**2-dehydro-3-deoxygluconokinase/2-dehydro-3-deoxygalactonokinase (kdgK1), Haloferax volcanii [D4GSE6]**

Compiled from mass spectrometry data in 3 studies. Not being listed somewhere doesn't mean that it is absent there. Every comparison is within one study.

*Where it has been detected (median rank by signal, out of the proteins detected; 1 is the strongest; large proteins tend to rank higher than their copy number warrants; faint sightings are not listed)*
- cultured cells [#320 of 2100 (2 studies)]

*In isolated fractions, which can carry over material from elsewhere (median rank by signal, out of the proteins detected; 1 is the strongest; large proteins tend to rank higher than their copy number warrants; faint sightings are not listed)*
- cultured cells, soluble fraction [#150 of 2200 (1 study)]
- cultured cells, membranes [#350 of 2200 (1 study)]